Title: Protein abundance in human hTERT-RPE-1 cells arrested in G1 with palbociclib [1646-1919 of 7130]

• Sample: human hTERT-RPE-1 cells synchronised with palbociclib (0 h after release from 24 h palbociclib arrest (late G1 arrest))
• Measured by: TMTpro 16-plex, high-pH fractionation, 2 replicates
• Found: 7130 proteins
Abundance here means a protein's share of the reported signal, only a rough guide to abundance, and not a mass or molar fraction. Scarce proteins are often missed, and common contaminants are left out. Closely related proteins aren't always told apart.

gene	accession	protein	share (%)
CLPX	O76031	ATP-dependent clpX-like chaperone, mitochondrial	0.016
RAB3B	P20337	Ras-related protein Rab-3B	0.016
CD9	P21926	CD9 antigen	0.016
ERLIN1	O75477	Erlin-1	0.016
RAB1A	P62820	Ras-related protein Rab-1A	0.016
RSF1	Q96T23	Remodeling and spacing factor 1	0.016
SLC25A5	P05141	ADP/ATP translocase 2	0.016
PPP2R5D	Q14738	Serine/threonine-protein phosphatase 2A 56 kDa regulatory subunit delta isoform	0.016
RIC8A	Q9NPQ8	Chaperone Ric-8A	0.016
BAG6	P46379	Large proline-rich protein BAG6	0.016
PMM2	O15305	Phosphomannomutase 2	0.015
PCBP2	Q15366	Poly(rC)-binding protein 2	0.015
GNL1	P36915	Guanine nucleotide-binding protein-like 1	0.015
ZNFX1	Q9P2E3	NFX1-type zinc finger-containing protein 1	0.015
MRPL15	Q9P015	Large ribosomal subunit protein uL15m	0.015
ELAC2	Q9BQ52	Zinc phosphodiesterase ELAC protein 2	0.015
SRGAP1	Q7Z6B7	SLIT-ROBO Rho GTPase-activating protein 1	0.015
ASCC2	Q9H1I8	Activating signal cointegrator 1 complex subunit 2	0.015
TFAM	Q00059	Transcription factor A, mitochondrial	0.015
LARP4B	Q92615	La-related protein 4B	0.015
DNAJB11	Q9UBS4	DnaJ homolog subfamily B member 11	0.015
DNPEP	Q9ULA0	Aspartyl aminopeptidase	0.015
SPTLC2	O15270	Serine palmitoyltransferase 2	0.015
PI4KA	P42356	Phosphatidylinositol 4-kinase alpha	0.015
PSMD7	P51665	26S proteasome non-ATPase regulatory subunit 7	0.015
RPS23	P62266	Small ribosomal subunit protein uS12	0.015
RBM17	Q96I25	Splicing factor 45	0.015
MCMBP	Q9BTE3	Mini-chromosome maintenance complex-binding protein	0.015
LARP7	Q4G0J3	La-related protein 7	0.015
SCYL2	Q6P3W7	SCY1-like protein 2	0.015
NIFK	Q9BYG3	MKI67 FHA domain-interacting nucleolar phosphoprotein	0.015
MMUT	P22033	Methylmalonyl-CoA mutase, mitochondrial	0.015
TEX10	Q9NXF1	Testis-expressed protein 10	0.015
DCBLD2	Q96PD2	Discoidin, CUB and LCCL domain-containing protein 2	0.015
GSR	P00390	Glutathione reductase, mitochondrial	0.015
PRPF31	Q8WWY3	U4/U6 small nuclear ribonucleoprotein Prp31	0.015
DDX47	Q9H0S4	Probable ATP-dependent RNA helicase DDX47	0.015
AMPD2	Q01433	AMP deaminase 2	0.015
CHERP	Q8IWX8	Calcium homeostasis endoplasmic reticulum protein	0.015
CBX3	Q13185	Chromobox protein homolog 3	0.015
CEP97	Q8IW35	Centrosomal protein of 97 kDa	0.015
CAMSAP2	Q08AD1	Calmodulin-regulated spectrin-associated protein 2	0.015
MRTO4	Q9UKD2	mRNA turnover protein 4 homolog	0.015
PSMB7	Q99436	Proteasome subunit beta type-7	0.015
FMNL1	O95466	Formin-like protein 1	0.015
MTPN	P58546	Myotrophin	0.015
ADGRE5	P48960	Adhesion G protein-coupled receptor E5	0.015
PAF1	Q8N7H5	RNA polymerase II-associated factor 1 homolog	0.015
SPECC1	Q5M775	Cytospin-B	0.015
SEC24B	O95487	Protein transport protein Sec24B	0.015
ATG7	O95352	Ubiquitin-like modifier-activating enzyme ATG7	0.015
PPP1R9B	Q96SB3	Neurabin-2	0.015
NUP88	Q99567	Nuclear pore complex protein Nup88	0.015
ATM	Q13315	Serine-protein kinase ATM	0.015
TSR1	Q2NL82	Pre-rRNA-processing protein TSR1 homolog	0.015
PFN2	P35080	Profilin-2	0.015
CDC73	Q6P1J9	Parafibromin	0.015
UTP4	Q969X6	U3 small nucleolar RNA-associated protein 4 homolog	0.015
QSOX1	O00391	Sulfhydryl oxidase 1	0.015
U2AF1	Q01081	Splicing factor U2AF 35 kDa subunit	0.015
SNX2	O60749	Sorting nexin-2	0.015
CLIP2	Q9UDT6	CAP-Gly domain-containing linker protein 2	0.015
MMP2	P08253	72 kDa type IV collagenase	0.015
CPT1A	P50416	Carnitine O-palmitoyltransferase 1, liver isoform	0.015
EIF3F	O00303	Eukaryotic translation initiation factor 3 subunit F	0.015
HMOX2	P30519	Heme oxygenase 2	0.015
MPDZ	O75970	Multiple PDZ domain protein	0.015
MRPL37	Q9BZE1	Large ribosomal subunit protein mL37	0.015
PRKAR2A	P13861	cAMP-dependent protein kinase type II-alpha regulatory subunit	0.015
DAP3	P51398	Small ribosomal subunit protein mS29	0.015
CRK	P46108	Adapter molecule crk	0.015
NDC80	O14777	Kinetochore protein NDC80 homolog	0.015
PI4K2A	Q9BTU6	Phosphatidylinositol 4-kinase type 2-alpha	0.015
MMP14	P50281	Matrix metalloproteinase-14	0.015
GPHN	Q9NQX3	Gephyrin	0.015
CBR3	O75828	Carbonyl reductase [NADPH] 3	0.015
SIN3A	Q96ST3	Paired amphipathic helix protein Sin3a	0.015
SCYL1	Q96KG9	N-terminal kinase-like protein	0.015
CCND1	P24385	G1/S-specific cyclin-D1	0.015
SAAL1	Q96ER3	Protein SAAL1	0.015
AKAP11	Q9UKA4	A-kinase anchor protein 11	0.015
FAH	P16930	Fumarylacetoacetase	0.015
CACNA2D1	P54289	Voltage-dependent calcium channel subunit alpha-2/delta-1	0.015
FAF2	Q96CS3	FAS-associated factor 2	0.015
POGLUT3	Q7Z4H8	Protein O-glucosyltransferase 3	0.015
TRIM32	Q13049	E3 ubiquitin-protein ligase TRIM32	0.015
NIT2	Q9NQR4	Omega-amidase NIT2	0.015
BANF1	O75531	Barrier-to-autointegration factor	0.015
PDE1C	Q14123	Dual specificity calcium/calmodulin-dependent 3',5'-cyclic nucleotide phosphodiesterase 1C	0.015
PRPF3	O43395	U4/U6 small nuclear ribonucleoprotein Prp3	0.015
IPO11	Q9UI26	Importin-11	0.015
RASAL2	Q9UJF2	Ras GTPase-activating protein nGAP	0.015
OXSR1	O95747	Serine/threonine-protein kinase OSR1	0.015
PXDN	Q92626	Peroxidasin homolog	0.015
CRTAP	O75718	Cartilage-associated protein	0.015
GPS1	Q13098	COP9 signalosome complex subunit 1	0.015
BPNT2	Q9NX62	Golgi-resident adenosine 3',5'-bisphosphate 3'-phosphatase	0.015
PWP2	Q15269	Periodic tryptophan protein 2 homolog	0.015
AGFG1	P52594	Arf-GAP domain and FG repeat-containing protein 1	0.015
ASAP2	O43150	Arf-GAP with SH3 domain, ANK repeat and PH domain-containing protein 2	0.015
RPL32	P62910	Large ribosomal subunit protein eL32	0.015
SLC2A1	P11166	Solute carrier family 2, facilitated glucose transporter member 1	0.015
KIAA1671	Q9BY89	Uncharacterized protein KIAA1671	0.015
PSMD5	Q16401	26S proteasome non-ATPase regulatory subunit 5	0.015
DDX39B	Q13838	Spliceosome RNA helicase DDX39B	0.015
SEC63	Q9UGP8	Translocation protein SEC63 homolog	0.015
NDUFS2	O75306	NADH dehydrogenase [ubiquinone] iron-sulfur protein 2, mitochondrial	0.015
CDK4	P11802	Cyclin-dependent kinase 4	0.015
TCF25	Q9BQ70	Ribosome quality control complex subunit TCF25	0.015
P4HA2	O15460	Prolyl 4-hydroxylase subunit alpha-2	0.015
NDUFV2	P19404	NADH dehydrogenase [ubiquinone] flavoprotein 2, mitochondrial	0.015
GNS	P15586	N-acetylglucosamine-6-sulfatase	0.015
PUM1	Q14671	Pumilio homolog 1	0.015
COPG2	Q9UBF2	Coatomer subunit gamma-2	0.015
PLS1	Q14651	Plastin-1	0.015
SEC61A1	P61619	Protein transport protein Sec61 subunit alpha isoform 1	0.015
RCC1	P18754	Regulator of chromosome condensation	0.015
SEPTIN10	Q9P0V9	Septin-10	0.015
WDR6	Q9NNW5	tRNA (34-2'-O)-methyltransferase regulator WDR6	0.015
BID	P55957	BH3-interacting domain death agonist	0.015
SACM1L	Q9NTJ5	Phosphatidylinositol-3-phosphatase SAC1	0.015
ORC3	Q9UBD5	Origin recognition complex subunit 3	0.015
EIF3K	Q9UBQ5	Eukaryotic translation initiation factor 3 subunit K	0.015
CRYBG3	Q68DQ2	Very large A-kinase anchor protein	0.015
SGPL1	O95470	Sphingosine-1-phosphate lyase 1	0.015
PIK3R4	Q99570	Phosphoinositide 3-kinase regulatory subunit 4	0.015
UCHL5	Q9Y5K5	Ubiquitin carboxyl-terminal hydrolase isozyme L5	0.014
ALDH16A1	Q8IZ83	Aldehyde dehydrogenase family 16 member A1	0.014
SMARCA1	P28370	SWI/SNF-related matrix-associated actin-dependent regulator of chromatin subfamily A member 1	0.014
HPRT1	P00492	Hypoxanthine-guanine phosphoribosyltransferase	0.014
RFTN1	Q14699	Raftlin	0.014
BAIAP2	Q9UQB8	BAR/IMD domain-containing adapter protein 2	0.014
HMGB3	O15347	High mobility group protein B3	0.014
ACADM	P11310	Medium-chain specific acyl-CoA dehydrogenase, mitochondrial	0.014
ATG3	Q9NT62	Ubiquitin-like-conjugating enzyme ATG3	0.014
SFXN3	Q9BWM7	Sideroflexin-3	0.014
COG4	Q9H9E3	Conserved oligomeric Golgi complex subunit 4	0.014
JPT2	Q9H910	Jupiter microtubule associated homolog 2	0.014
CPA4	Q9UI42	Carboxypeptidase A4	0.014
SRP14	P37108	Signal recognition particle 14 kDa protein	0.014
SRRM1	Q8IYB3	Serine/arginine repetitive matrix protein 1	0.014
ACTR10	Q9NZ32	Actin-related protein 10	0.014
NCDN	Q9UBB6	Neurochondrin	0.014
TANC1	Q9C0D5	Protein TANC1	0.014
STX7	O15400	Syntaxin-7	0.014
PWP1	Q13610	Periodic tryptophan protein 1 homolog	0.014
YKT6	O15498	Synaptobrevin homolog YKT6	0.014
HNRNPLL	Q8WVV9	Heterogeneous nuclear ribonucleoprotein L-like	0.014
ARHGEF10	O15013	Rho guanine nucleotide exchange factor 10	0.014
ATAD3A	Q9NVI7	ATPase family AAA domain-containing protein 3A	0.014
CYRIB	Q9NUQ9	CYFIP-related Rac1 interactor B	0.014
VPS13A	Q96RL7	Intermembrane lipid transfer protein VPS13A	0.014
PSMB5	P28074	Proteasome subunit beta type-5	0.014
RRP1	P56182	Ribosomal RNA processing protein 1 homolog A	0.014
AXL	P30530	Tyrosine-protein kinase receptor UFO	0.014
ITSN1	Q15811	Intersectin-1	0.014
PIK3C3	Q8NEB9	Phosphatidylinositol 3-kinase catalytic subunit type 3	0.014
KPNA3	O00505	Importin subunit alpha-4	0.014
FHL1	Q13642	Four and a half LIM domains protein 1	0.014
ATP1B3	P54709	Sodium/potassium-transporting ATPase subunit beta-3	0.014
PLEKHA5	Q9HAU0	Pleckstrin homology domain-containing family A member 5	0.014
KPNA4	O00629	Importin subunit alpha-3	0.014
HSPG2	P98160	Basement membrane-specific heparan sulfate proteoglycan core protein	0.014
SFXN1	Q9H9B4	Sideroflexin-1	0.014
NAA35	Q5VZE5	N-alpha-acetyltransferase 35, NatC auxiliary subunit	0.014
RAE1	P78406	mRNA export factor RAE1	0.014
MYO10	Q9HD67	Unconventional myosin-X	0.014
ANP32A	P39687	Acidic leucine-rich nuclear phosphoprotein 32 family member A	0.014
ADRM1	Q16186	Proteasomal ubiquitin receptor ADRM1	0.014
RPS21	P63220	Small ribosomal subunit protein eS21	0.014
HSDL2	Q6YN16	Hydroxysteroid dehydrogenase-like protein 2	0.014
BLMH	Q13867	Bleomycin hydrolase	0.014
HTATSF1	O43719	17S U2 SnRNP complex component HTATSF1	0.014
DENR	O43583	Density-regulated protein	0.014
U2SURP	O15042	U2 snRNP-associated SURP motif-containing protein	0.014
POLD1	P28340	DNA polymerase delta catalytic subunit	0.014
ADAM10	O14672	Disintegrin and metalloproteinase domain-containing protein 10	0.014
CCDC47	Q96A33	PAT complex subunit CCDC47	0.014
ARL3	P36405	ADP-ribosylation factor-like protein 3	0.014
NUP54	Q7Z3B4	Nucleoporin p54	0.014
FAM50A	Q14320	Protein FAM50A	0.014
PTK7	Q13308	Inactive tyrosine-protein kinase 7	0.014
GOLGA5	Q8TBA6	Golgin subfamily A member 5	0.014
ITPA	Q9BY32	Inosine triphosphate pyrophosphatase	0.014
DNTTIP2	Q5QJE6	Deoxynucleotidyltransferase terminal-interacting protein 2	0.014
AQR	O60306	RNA helicase aquarius	0.014
OCRL	Q01968	Inositol polyphosphate 5-phosphatase OCRL	0.014
PDE5A	O76074	cGMP-specific 3',5'-cyclic phosphodiesterase	0.014
MAN2B1	O00754	Lysosomal alpha-mannosidase	0.014
CNTNAP1	P78357	Contactin-associated protein 1	0.014
SPATS2	Q86XZ4	Spermatogenesis-associated serine-rich protein 2	0.014
ARL6IP5	O75915	PRA1 family protein 3	0.014
LYPLA1	O75608	Acyl-protein thioesterase 1	0.014
SCRN1	Q12765	Secernin-1	0.014
SMG1	Q96Q15	Serine/threonine-protein kinase SMG1	0.014
EPHX1	P07099	Epoxide hydrolase 1	0.014
GOPC	Q9HD26	Golgi-associated PDZ and coiled-coil motif-containing protein	0.014
ITCH	Q96J02	E3 ubiquitin-protein ligase Itchy homolog	0.014
TGFB1I1	O43294	Transforming growth factor beta-1-induced transcript 1 protein	0.014
CISD2	Q8N5K1	CDGSH iron-sulfur domain-containing protein 2	0.014
DDX20	Q9UHI6	Probable ATP-dependent RNA helicase DDX20	0.014
HDAC1	Q13547	Histone deacetylase 1	0.014
USP13	Q92995	Ubiquitin carboxyl-terminal hydrolase 13	0.014
NME2	P22392	Nucleoside diphosphate kinase B	0.014
PPP2R2A	P63151	Serine/threonine-protein phosphatase 2A 55 kDa regulatory subunit B alpha isoform	0.014
VAPB	O95292	Vesicle-associated membrane protein-associated protein B/C	0.014
WDR75	Q8IWA0	WD repeat-containing protein 75	0.014
EMD	P50402	Emerin	0.014
FDFT1	P37268	Squalene synthase	0.014
UBE2K	P61086	Ubiquitin-conjugating enzyme E2 K	0.014
RPS6KA3	P51812	Ribosomal protein S6 kinase alpha-3	0.014
SKIC8	Q9GZS3	Superkiller complex protein 8	0.014
NBN	O60934	Nibrin	0.014
OXA1L	Q15070	Mitochondrial inner membrane protein OXA1L	0.014
COPS6	Q7L5N1	COP9 signalosome complex subunit 6	0.014
ALYREF	Q86V81	THO complex subunit 4	0.014
RAB21	Q9UL25	Ras-related protein Rab-21	0.014
THUMPD1	Q9NXG2	THUMP domain-containing protein 1	0.014
AAK1	Q2M2I8	AP2-associated protein kinase 1	0.014
ANKRD17	O75179	Ankyrin repeat domain-containing protein 17	0.014
SSBP1	Q04837	Single-stranded DNA-binding protein, mitochondrial	0.014
NCSTN	Q92542	Nicastrin	0.014
ANO10	Q9NW15	Anoctamin-10	0.014
POLR1E	Q9GZS1	DNA-directed RNA polymerase I subunit RPA49	0.014
GTF2F2	P13984	General transcription factor IIF subunit 2	0.014
MYCBP2	O75592	E3 ubiquitin-protein ligase MYCBP2	0.014
CD81	P60033	CD81 antigen	0.014
CSNK1A1	P48729	Casein kinase I isoform alpha	0.014
MPHOSPH10	O00566	U3 small nucleolar ribonucleoprotein protein MPP10	0.014
GSK3B	P49841	Glycogen synthase kinase-3 beta	0.014
ACAA1	P09110	3-ketoacyl-CoA thiolase, peroxisomal	0.014
SMNDC1	O75940	Survival of motor neuron-related-splicing factor 30	0.014
WDR26	Q9H7D7	WD repeat-containing protein 26	0.014
ACOX1	Q15067	Peroxisomal acyl-coenzyme A oxidase 1	0.014
RAB2A	P61019	Ras-related protein Rab-2A	0.014
LACTB	P83111	Serine beta-lactamase-like protein LACTB, mitochondrial	0.014
RBM39	Q14498	RNA-binding protein 39	0.014
TBC1D23	Q9NUY8	TBC1 domain family member 23	0.014
CERT1	Q9Y5P4	Ceramide transfer protein	0.014
PELO	Q9BRX2	Protein pelota homolog	0.014
H2AC20	Q16777	Histone H2A type 2-C	0.014
CPSF2	Q9P2I0	Cleavage and polyadenylation specificity factor subunit 2	0.014
GSDME	O60443	Gasdermin-E	0.014
GNA13	Q14344	Guanine nucleotide-binding protein subunit alpha-13	0.014
OS9	Q13438	Protein OS-9	0.014
COG3	Q96JB2	Conserved oligomeric Golgi complex subunit 3	0.014
TBCA	O75347	Tubulin-specific chaperone A	0.014
TP53I3	Q53FA7	Quinone oxidoreductase PIG3	0.014
MICAL3	Q7RTP6	[F-actin]-monooxygenase MICAL3	0.014
AK1	P00568	Adenylate kinase isoenzyme 1	0.014
NDUFA5	Q16718	NADH dehydrogenase [ubiquinone] 1 alpha subcomplex subunit 5	0.014
FAM120B	Q96EK7	Constitutive coactivator of peroxisome proliferator-activated receptor gamma	0.014
PPIH	O43447	Peptidyl-prolyl cis-trans isomerase H	0.014
ACY1	Q03154	Aminoacylase-1	0.014
NDUFS3	O75489	NADH dehydrogenase [ubiquinone] iron-sulfur protein 3, mitochondrial	0.014
CCDC22	O60826	Coiled-coil domain-containing protein 22	0.014
HNRNPA0	Q13151	Heterogeneous nuclear ribonucleoprotein A0	0.014
SDAD1	Q9NVU7	Protein SDA1 homolog	0.014
COX5A	P20674	Cytochrome c oxidase subunit 5A, mitochondrial	0.014
FNDC3A	Q9Y2H6	Fibronectin type-III domain-containing protein 3A	0.014
CDK17	Q00537	Cyclin-dependent kinase 17	0.014
MRC2	Q9UBG0	C-type mannose receptor 2	0.014
PTMS	P20962	Parathymosin	0.014
KIF1C	O43896	Kinesin-like protein KIF1C	0.014
UBXN6	Q9BZV1	UBX domain-containing protein 6	0.014
SRPRB	Q9Y5M8	Signal recognition particle receptor subunit beta	0.014
REEP5	Q00765	Receptor expression-enhancing protein 5	0.014
NEK7	Q8TDX7	Serine/threonine-protein kinase Nek7	0.014
REXO2	Q9Y3B8	Oligoribonuclease, mitochondrial	0.014
GLUL	P15104	Glutamine synthetase	0.014
LCLAT1	Q6UWP7	Lysocardiolipin acyltransferase 1	0.014
THUMPD3	Q9BV44	tRNA (guanine(6)-N(2))-methyltransferase THUMP3	0.014
AIP	O00170	AH receptor-interacting protein	0.014
AKR7A2	O43488	Aflatoxin B1 aldehyde reductase member 2	0.014